**TPM4, Uncharacterized protein in Gallus gallus**

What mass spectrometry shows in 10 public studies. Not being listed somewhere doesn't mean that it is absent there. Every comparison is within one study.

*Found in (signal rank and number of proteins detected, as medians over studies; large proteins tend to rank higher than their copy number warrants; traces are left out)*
• midbrain; #100 of 5800 (1 study)
• embryonic fibroblasts; #150 of 2300 (1 study)
• breast muscle; #130 of 1300 (1 study)
• skeletal muscle; #270 of 1000 (1 study)
• chondrogenic micromass culture; #710 of 5900 (1 study)
• DT40 cells; #880 of 5100 (2 studies, 720 to 1000)
• liver; #1400 of 3300 (2 studies, 380 to 2400)
• bursa of Fabricius (Gallus gallus with Reticuloendotheliosis virus); #2300 of 5600 (1 study)
• brain; #3600 of 6300 (1 study)